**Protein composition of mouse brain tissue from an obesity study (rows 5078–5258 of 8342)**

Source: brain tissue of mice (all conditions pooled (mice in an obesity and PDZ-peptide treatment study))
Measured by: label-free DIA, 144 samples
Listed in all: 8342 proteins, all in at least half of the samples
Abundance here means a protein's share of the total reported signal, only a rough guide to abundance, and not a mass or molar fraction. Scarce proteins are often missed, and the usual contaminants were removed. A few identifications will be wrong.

| rank | gene | protein id | protein name | amount (ppm) | seen in |
| --- | --- | --- | --- | --- | --- |
| 5078 | Tspan14 | Q8QZY6 | Tetraspanin-14 | 7.3 | 144/144 |
| 5079 | Prkcd | P28867 | Protein kinase C delta type | 7.3 | 144/144 |
| 5080 | Mipep | A6H611 | Mitochondrial intermediate peptidase | 7.3 | 144/144 |
| 5081 | Aif1 | O70200 | Allograft inflammatory factor 1 | 7.3 | 144/144 |
| 5082 | Fgfr3 | Q61851 | Fibroblast growth factor receptor 3 | 7.3 | 144/144 |
| 5083 | Serpinh1 | P19324 | Serpin H1 | 7.3 | 144/144 |
| 5084 | Tdrd3 | Q91W18 | Tudor domain-containing protein 3 | 7.3 | 144/144 |
| 5085 | Lsm11 | Q8BUV6 | U7 snRNA-associated Sm-like protein LSm11 | 7.3 | 130/144 |
| 5086 | Pla2g6 | P97819 | 85/88 kDa calcium-independent phospholipase A2 | 7.3 | 144/144 |
| 5087 | Scaf4 | Q7TSH6 | SR-related and CTD-associated factor 4 | 7.3 | 143/144 |
| 5088 | Igsf1 | Q7TQA1 | Immunoglobulin superfamily member 1 | 7.3 | 141/144 |
| 5089 | Polr2i | P60898 | DNA-directed RNA polymerase II subunit RPB9 | 7.3 | 144/144 |
| 5090 | Xdh | Q00519 | Xanthine dehydrogenase/oxidase | 7.3 | 144/144 |
| 5091 | Guf1 | Q8C3X4 | Translation factor Guf1, mitochondrial | 7.3 | 144/144 |
| 5092 | Pdcd4 | Q61823 | Programmed cell death protein 4 | 7.3 | 144/144 |
| 5093 | Mrps12 | O35680 | Small ribosomal subunit protein uS12m | 7.3 | 121/144 |
| 5094 | Mctp1 | E9PV86 | Multiple C2 and transmembrane domain-containing protein 1 | 7.3 | 144/144 |
| 5095 | Sun2 | Q8BJS4 | SUN domain-containing protein 2 | 7.3 | 144/144 |
| 5096 | Tmem63c | Q8CBX0 | Osmosensitive cation channel TMEM63C | 7.3 | 144/144 |
| 5097 | Ace | P09470 | Angiotensin-converting enzyme | 7.3 | 144/144 |
| 5098 | Cul7 | Q8VE73 | Cullin-7 | 7.2 | 139/144 |
| 5099 | Shd | O88834 | SH2 domain-containing adapter protein D | 7.2 | 144/144 |
| 5100 | Golph3 | Q9CRA5 | Golgi phosphoprotein 3 | 7.2 | 144/144 |
| 5101 | Ttc27 | Q8CD92 | Tetratricopeptide repeat protein 27 | 7.2 | 144/144 |
| 5102 | Plekhb2 | Q9QZC7 | Pleckstrin homology domain-containing family B member 2 | 7.2 | 144/144 |
| 5103 | Arpc1b | Q9WV32 | Actin-related protein 2/3 complex subunit 1B | 7.2 | 144/144 |
| 5104 | Pag1 | Q3U1F9 | Phosphoprotein associated with glycosphingolipid-enriched microdomains 1 | 7.2 | 144/144 |
| 5105 | Secisbp2l | A2AQE2 | SECIS binding protein 2-like | 7.2 | 142/144 |
| 5106 | Pitpnm3 | Q3UHE1 | Membrane-associated phosphatidylinositol transfer protein 3 | 7.2 | 144/144 |
| 5107 | Wdr91 | Q7TMQ7 | WD repeat-containing protein 91 | 7.2 | 144/144 |
| 5108 | Rdh13 | Q8CEE7 | Retinol dehydrogenase 13 | 7.2 | 144/144 |
| 5109 | Prkd1 | Q62101 | Serine/threonine-protein kinase D1 | 7.2 | 142/144 |
| 5110 | Fbxo3 | Q9DC63 | F-box only protein 3 | 7.2 | 144/144 |
| 5111 | Pltp | P55065 | Phospholipid transfer protein | 7.2 | 144/144 |
| 5112 | Pgm5 | Q8BZF8 | Phosphoglucomutase-like protein 5 | 7.2 | 144/144 |
| 5113 | Cfh | P06909 | Complement factor H | 7.2 | 144/144 |
| 5114 | Pih1d1 | Q9CQJ2 | PIH1 domain-containing protein 1 | 7.2 | 144/144 |
| 5115 | Fam91a1 | Q3UVG3 | Protein FAM91A1 | 7.2 | 144/144 |
| 5116 | Slc5a3 | Q9JKZ2 | Sodium/myo-inositol cotransporter | 7.2 | 144/144 |
| 5117 | Sugct | Q7TNE1 | Succinyl-CoA:glutarate CoA-transferase | 7.2 | 144/144 |
| 5118 | Slc7a8 | Q9QXW9 | Large neutral amino acids transporter small subunit 2 | 7.2 | 144/144 |
| 5119 | Nhp2 | Q9CRB2 | H/ACA ribonucleoprotein complex subunit 2 | 7.2 | 144/144 |
| 5120 | Pikfyve | Q9Z1T6 | 1-phosphatidylinositol 3-phosphate 5-kinase | 7.2 | 144/144 |
| 5121 | Bet1l | A0A1B0GQV3 | BET1-like protein | 7.2 | 144/144 |
| 5122 | Cnpy4 | Q8BQ47 | Protein canopy homolog 4 | 7.1 | 144/144 |
| 5123 | Dhfr | P00375 | Dihydrofolate reductase | 7.1 | 144/144 |
| 5124 | Gemin5 | Q8BX17 | Gem-associated protein 5 | 7.1 | 144/144 |
| 5125 | Gldc | Q91W43 | Glycine dehydrogenase (decarboxylating), mitochondrial | 7.1 | 144/144 |
| 5126 | Frs2 | Q8C180 | Fibroblast growth factor receptor substrate 2 | 7.1 | 144/144 |
| 5127 | Igf2r | Q07113 | Cation-independent mannose-6-phosphate receptor | 7.1 | 144/144 |
| 5128 | Jph3 | Q9ET77 | Junctophilin-3 | 7.1 | 144/144 |
| 5129 | Tmem222 | Q8BVA2 | Transmembrane protein 222 | 7.1 | 144/144 |
| 5130 | Bcas2 | Q9D287 | Pre-mRNA-splicing factor SPF27 | 7.1 | 144/144 |
| 5131 | Slc25a40 | Q8BGP6 | Mitochondrial glutathione transporter SLC25A40 | 7.1 | 144/144 |
| 5132 | Lmf2 | Q8C3X8 | Lipase maturation factor 2 | 7.1 | 143/144 |
| 5133 | Trhde | Q8K093 | Thyrotropin-releasing hormone-degrading ectoenzyme | 7.1 | 144/144 |
| 5134 | Pla2g4a | P47713 | Cytosolic phospholipase A2 | 7.1 | 134/144 |
| 5135 | Dop1b | Q3UHQ6 | Protein DOP1B | 7.1 | 144/144 |
| 5136 | Lyz2 | P08905 | Lysozyme C-2 | 7.1 | 142/144 |
| 5137 | Scaper | B2RXS3 | S phase cyclin A-associated protein in the ER | 7.1 | 144/144 |
| 5138 | Rin1 | A0A2C9F2A2 | Ras and Rab interactor 1 | 7.1 | 132/144 |
| 5139 | Creg1 | O88668 | Protein CREG1 | 7.1 | 144/144 |
| 5140 | Cdkn2aip | Q8BI72 | CDKN2A-interacting protein | 7.1 | 144/144 |
| 5141 | Tanc1 | Q0VGY8 | Protein TANC1 | 7.1 | 144/144 |
| 5142 | Ntng2 | Q8R4F1 | Netrin-G2 | 7.1 | 140/144 |
| 5143 | Mllt11 | P97783 | Protein AF1q | 7.1 | 144/144 |
| 5144 | Mrpl32 | Q9DCI9 | Large ribosomal subunit protein bL32m | 7.1 | 143/144 |
| 5145 | Lrrtm2 | Q8BGA3 | Leucine-rich repeat transmembrane neuronal protein 2 | 7.1 | 142/144 |
| 5146 | Mtmr3 | B1ATD4 | phosphatidylinositol-3,5-bisphosphate 3-phosphatase | 7.1 | 144/144 |
| 5147 | Igfbp5 | Q07079 | Insulin-like growth factor-binding protein 5 | 7.1 | 141/144 |
| 5148 | Ap1ar | E9PYF7 | AP1AR | 7.1 | 144/144 |
| 5149 | Cdc26 | Q99JP4 | Anaphase-promoting complex subunit CDC26 | 7.1 | 144/144 |
| 5150 | Pcdha2 | Q91Y17 | Protocadherin alpha 2 | 7.1 | 144/144 |
| 5151 | Xrcc4 | Q924T3 | DNA repair protein XRCC4 | 7.1 | 144/144 |
| 5152 | Ccnk | O88874 | Cyclin-K | 7 | 144/144 |
| 5153 | Pet117 | P0DJF2 | Protein PET117 homolog, mitochondrial | 7 | 133/144 |
| 5154 | Hbb-bh1 | P04444 | Hemoglobin subunit beta-H1 | 7 | 144/144 |
| 5155 | Adck5 | E0CXW2 | AarF domain containing kinase 5 | 7 | 144/144 |
| 5156 | Mettl3 | Q8C3P7 | N(6)-adenosine-methyltransferase catalytic subunit METTL3 | 7 | 144/144 |
| 5157 | Derl1 | Q99J56 | Derlin-1 | 7 | 144/144 |
| 5158 | Srsf9 | Q9D0B0 | Serine/arginine-rich splicing factor 9 | 7 | 144/144 |
| 5159 | Nup35 | Q8R4R6 | Nucleoporin NUP35 | 7 | 144/144 |
| 5160 | Q9CWU4 | Q9CWU4 | UPF0690 protein C1orf52 homolog | 7 | 144/144 |
| 5161 | Cpeb2 | E9Q969 | Cytoplasmic polyadenylation element binding protein 2 | 7 | 144/144 |
| 5162 | Clcn7 | O70496 | H(+)/Cl(-) exchange transporter 7 | 7 | 144/144 |
| 5163 | Polr2a | P08775 | DNA-directed RNA polymerase II subunit RPB1 | 7 | 144/144 |
| 5164 | Clptm1l | Q8BXA5 | Lipid scramblase CLPTM1L | 7 | 144/144 |
| 5165 | Bmi1 | P25916 | Polycomb complex protein BMI-1 | 7 | 143/144 |
| 5166 | Dpcd | Q8BPA8 | Protein DPCD | 7 | 144/144 |
| 5167 | Ttc3 | G5E8T2 | E3 ubiquitin-protein ligase TTC3 | 7 | 144/144 |
| 5168 | Ptgfrn | Q9WV91 | Prostaglandin F2 receptor negative regulator | 7 | 144/144 |
| 5169 | Sart1 | Q9Z315 | U4/U6.U5 tri-snRNP-associated protein 1 | 7 | 144/144 |
| 5170 | Larp4b | Q6A0A2 | La-related protein 4B | 7 | 144/144 |
| 5171 | Zmiz1 | Q6P1E1 | Zinc finger MIZ domain-containing protein 1 | 7 | 144/144 |
| 5172 | Acsl5 | Q8JZR0 | Long-chain-fatty-acid--CoA ligase 5 | 7 | 143/144 |
| 5173 | Lzts1 | P60853 | Leucine zipper putative tumor suppressor 1 | 7 | 130/144 |
| 5174 | Dhx36 | Q8VHK9 | ATP-dependent DNA/RNA helicase DHX36 | 7 | 144/144 |
| 5175 | Sh2d5 | Q8JZW5 | SH2 domain-containing protein 5 | 7 | 143/144 |
| 5176 | Gabra5 | Q8BHJ7 | Gamma-aminobutyric acid receptor subunit alpha-5 | 7 | 129/144 |
| 5177 | Lurap1 | Q9D6I9 | Leucine rich adaptor protein 1 | 7 | 144/144 |
| 5178 | Pias4 | Q9JM05 | E3 SUMO-protein ligase PIAS4 | 7 | 140/144 |
| 5179 | Txndc15 | Q6P6J9 | Thioredoxin domain-containing protein 15 | 7 | 144/144 |
| 5180 | Pars2 | Q8CFI5 | Probable proline--tRNA ligase, mitochondrial | 7 | 144/144 |
| 5181 | Q8VE95 | Q8VE95 | UPF0598 protein C8orf82 homolog | 7 | 144/144 |
| 5182 | Zfyve9 | A2A8R0 | Zinc finger FYVE domain-containing protein | 7 | 144/144 |
| 5183 | Ptbp3 | Q8BHD7 | Polypyrimidine tract-binding protein 3 | 7 | 131/144 |
| 5184 | Mrpl57 | Q9CQF8 | Large ribosomal subunit protein mL63 | 7 | 144/144 |
| 5185 | Parm1 | Q923D3 | Prostate androgen-regulated mucin-like protein 1 homolog | 7 | 131/144 |
| 5186 | F11r | O88792 | Junctional adhesion molecule A | 7 | 144/144 |
| 5187 | Pik3cb | Q8BTI9 | Phosphatidylinositol 4,5-bisphosphate 3-kinase catalytic subunit beta isoform | 7 | 144/144 |
| 5188 | Arhgap17 | Q3UIA2 | Rho GTPase-activating protein 17 | 7 | 144/144 |
| 5189 | Tmed2 | Q9R0Q3 | Transmembrane emp24 domain-containing protein 2 | 7 | 144/144 |
| 5190 | Daglb | Q91WC9 | Diacylglycerol lipase-beta | 7 | 144/144 |
| 5191 | Csnk1g1 | Q8BTH8 | Casein kinase I isoform gamma-1 | 7 | 142/144 |
| 5192 | Sike1 | Q9CPR7 | Suppressor of IKBKE 1 | 7 | 144/144 |
| 5193 | Mycbp2 | Q7TPH6 | E3 ubiquitin-protein ligase MYCBP2 | 7 | 144/144 |
| 5194 | Fam20b | Q8VCS3 | Glycosaminoglycan xylosylkinase | 7 | 144/144 |
| 5195 | Tmem135 | Q9CYV5 | Transmembrane protein 135 | 7 | 141/144 |
| 5196 | Reep6 | Q9JM62 | Receptor expression-enhancing protein 6 | 7 | 144/144 |
| 5197 | Ube2j1 | F6SPK0 | Ubiquitin-conjugating enzyme E2 J1 | 6.9 | 144/144 |
| 5198 | Lrig1 | P70193 | Leucine-rich repeats and immunoglobulin-like domains protein 1 | 6.9 | 144/144 |
| 5199 | Sybu | Q8BHS8 | Syntabulin | 6.9 | 144/144 |
| 5200 | Mapda | Q80SY6 | N6-Methyl-AMP deaminase | 6.9 | 144/144 |
| 5201 | Ca10 | P61215 | Carbonic anhydrase-related protein 10 | 6.9 | 144/144 |
| 5202 | Adarb1 | Q91ZS8 | Double-stranded RNA-specific editase 1 | 6.9 | 144/144 |
| 5203 | Mapk14 | P47811 | Mitogen-activated protein kinase 14 | 6.9 | 144/144 |
| 5204 | Ubap1 | Q8BH48 | Ubiquitin-associated protein 1 | 6.9 | 144/144 |
| 5205 | Mad1l1 | Q9WTX8 | Mitotic spindle assembly checkpoint protein MAD1 | 6.9 | 144/144 |
| 5206 | Gatc | Q8CBY0 | Glutamyl-tRNA(Gln) amidotransferase subunit C, mitochondrial | 6.9 | 144/144 |
| 5207 | Zfr2 | E9Q5M4 | Zinc finger RNA binding protein 2 | 6.9 | 144/144 |
| 5208 | Frmd4a | Q8BIE6 | FERM domain-containing protein 4A | 6.9 | 144/144 |
| 5209 | Hk3 | Q3TRM8 | Hexokinase-3 | 6.9 | 141/144 |
| 5210 | Tmem209 | Q8BRG8 | Transmembrane protein 209 | 6.9 | 144/144 |
| 5211 | Jcad | Q5DTX6 | Junctional cadherin 5-associated protein | 6.9 | 144/144 |
| 5212 | Timm10 | P62073 | Mitochondrial import inner membrane translocase subunit Tim10 | 6.9 | 144/144 |
| 5213 | Eps8l2 | Q99K30 | Epidermal growth factor receptor kinase substrate 8-like protein 2 | 6.9 | 144/144 |
| 5214 | Gtpbp4 | Q99ME9 | GTP-binding protein 4 | 6.9 | 144/144 |
| 5215 | Vsig8 | Q6P3A4 | V-set and immunoglobulin domain-containing protein 8 | 6.9 | 128/144 |
| 5216 | Enpp1 | P06802 | Ectonucleotide pyrophosphatase/phosphodiesterase family member 1 | 6.9 | 144/144 |
| 5217 | Aagab | Q8R2R3 | Alpha- and gamma-adaptin-binding protein p34 | 6.9 | 144/144 |
| 5218 | Dpy19l1 | A6X919 | Protein C-mannosyl-transferase DPY19L1 | 6.9 | 144/144 |
| 5219 | Rnf31 | Q924T7 | E3 ubiquitin-protein ligase RNF31 | 6.9 | 144/144 |
| 5220 | Mapk8ip1 | Q9WVI9 | C-Jun-amino-terminal kinase-interacting protein 1 | 6.9 | 144/144 |
| 5221 | Tnip1 | Q9WUU8 | TNFAIP3-interacting protein 1 | 6.9 | 144/144 |
| 5222 | Serpina1e | Q00898 | Alpha-1-antitrypsin 1-5 | 6.9 | 136/144 |
| 5223 | Cpne9 | A0A0R4J0J1 | Copine-9 | 6.9 | 144/144 |
| 5224 | Atraid | Q6PGD0 | All-trans retinoic acid-induced differentiation factor | 6.9 | 143/144 |
| 5225 | Exosc8 | Q9D753 | Exosome complex component RRP43 | 6.9 | 144/144 |
| 5226 | Spats2l | Q91WJ7 | SPATS2-like protein | 6.9 | 144/144 |
| 5227 | Elapor2 | Q3UZV7 | Endosome/lysosome-associated apoptosis and autophagy regulator family member 2 | 6.9 | 144/144 |
| 5228 | Cdc42ep2 | Q8JZX9 | Cdc42 effector protein 2 | 6.9 | 144/144 |
| 5229 | Stn1 | Q8K2X3 | CST complex subunit STN1 | 6.8 | 144/144 |
| 5230 | Chrm1 | P12657 | Muscarinic acetylcholine receptor M1 | 6.8 | 113/144 |
| 5231 | Spred1 | Q924S8 | Sprouty-related, EVH1 domain-containing protein 1 | 6.8 | 144/144 |
| 5232 | Lyn | P25911 | Tyrosine-protein kinase Lyn | 6.8 | 144/144 |
| 5233 | Polr2m | Q6P6I6 | DNA-directed RNA polymerase II subunit GRINL1A | 6.8 | 144/144 |
| 5234 | Ankrd13a | Q80UP5 | Ankyrin repeat domain-containing protein 13A | 6.8 | 144/144 |
| 5235 | Plekhf2 | Q91WB4 | Pleckstrin homology domain-containing family F member 2 | 6.8 | 142/144 |
| 5236 | Igkv5-39 | A0A075B5M7 | Immunoglobulin kappa variable 5-39 | 6.8 | 143/144 |
| 5237 | Ppp4r3a | Q6P2K6 | Serine/threonine-protein phosphatase 4 regulatory subunit 3A | 6.8 | 144/144 |
| 5238 | Rhof | Q8BYP3 | Rho-related GTP-binding protein RhoF | 6.8 | 143/144 |
| 5239 | Mib2 | Q8R516 | E3 ubiquitin-protein ligase MIB2 | 6.8 | 144/144 |
| 5240 | Arih2 | Q9Z1K6 | E3 ubiquitin-protein ligase ARIH2 | 6.8 | 144/144 |
| 5241 | Chchd10 | Q7TNL9 | Coiled-coil-helix-coiled-coil-helix domain containing 10 | 6.8 | 144/144 |
| 5242 | Q9CYS6 | Q9CYS6 | Uncharacterized protein C2orf72 homolog | 6.8 | 144/144 |
| 5243 | Kctd10 | Q922M3 | BTB/POZ domain-containing adapter for CUL3-mediated RhoA degradation protein 3 | 6.8 | 144/144 |
| 5244 | Mbd3 | Q9Z2D8 | Methyl-CpG-binding domain protein 3 | 6.8 | 144/144 |
| 5245 | Dgat1 | Q9Z2A7 | Diacylglycerol O-acyltransferase 1 | 6.8 | 144/144 |
| 5246 | Tyro3 | P55144 | Tyrosine-protein kinase receptor TYRO3 | 6.8 | 144/144 |
| 5247 | Col18a1 | P39061 | Collagen alpha-1(XVIII) chain | 6.8 | 144/144 |
| 5248 | Tbl2 | Q9R099 | Transducin beta-like protein 2 | 6.8 | 144/144 |
| 5249 | Lgi4 | Q8K1S1 | Leucine-rich repeat LGI family member 4 | 6.8 | 144/144 |
| 5250 | Mvd | Q99JF5 | Diphosphomevalonate decarboxylase | 6.8 | 144/144 |
| 5251 | Gpc6 | Q9R087 | Glypican-6 | 6.8 | 144/144 |
| 5252 | Znf148 | Q61624 | Zinc finger protein 148 | 6.8 | 144/144 |
| 5253 | Pcif1 | P59114 | mRNA (2'-O-methyladenosine-N(6)-)-methyltransferase | 6.8 | 144/144 |
| 5254 | Hykk | Q5U5V2 | Hydroxylysine kinase | 6.8 | 144/144 |
| 5255 | Dipk1b | Q99ML4 | Divergent protein kinase domain 1B | 6.7 | 144/144 |
| 5256 | Anks1a | P59672 | Ankyrin repeat and SAM domain-containing protein 1A | 6.7 | 144/144 |
| 5257 | Syne2 | Q6ZWQ0 | Nesprin-2 | 6.7 | 144/144 |
| 5258 | Rbm15 | Q0VBL3 | RNA-binding protein 15 | 6.7 | 144/144 |